Drosophila melanogaster Chmp1 (Charged multivesicular body protein 1, isoform A)

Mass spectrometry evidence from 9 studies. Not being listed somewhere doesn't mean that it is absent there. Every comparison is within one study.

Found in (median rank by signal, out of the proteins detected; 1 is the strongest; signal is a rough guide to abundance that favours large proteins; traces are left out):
- prepupa	rank 1400 of 6900 (1 study)
- head	rank 1400 of 5300 (3 studies, 1200 to 2100)
- testis	rank 1800 of 5700 (1 study)
- S2R+ cells	rank 1900 of 4200 (1 study)

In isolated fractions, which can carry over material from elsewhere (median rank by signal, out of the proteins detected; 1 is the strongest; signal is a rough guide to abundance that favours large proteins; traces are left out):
- L2-4 cells, chromatin	rank 380 of 3400 (1 study)
- L2-4 cells, final pellet	rank 510 of 3300 (1 study)
- L2-4 cells, soluble nuclear extract	rank 560 of 3800 (1 study)
- L2-4 cells, membranes	rank 1000 of 3900 (1 study)
- L2-4 cells, cytoplasm	rank 980 of 3300 (1 study)

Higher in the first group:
- indirect flight muscles of adult Drosophila melanogaster | salm knockdown vs wild type | 3.3× (n=2)

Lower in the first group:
- dissected guts of adult male Drosophila melanogaster | P. entomophila infection (6 h) vs uninfected | 1.6× (n=5)
- dissected guts of adult male Drosophila melanogaster | P. entomophila infection (16 h) vs uninfected | 1.7× (n=5)
- dissected guts of adult female Drosophila melanogaster | P. entomophila infection (16 h) vs uninfected | 1.8× (n=5)
- Drosophila S2R+ cells | Fl(2)d knockdown vs lacZ control knockdown | 1.6× (n=4)

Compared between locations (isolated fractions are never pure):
- Drosophila melanogaster | jump muscle vs flight muscle | 2.3× higher (n=2)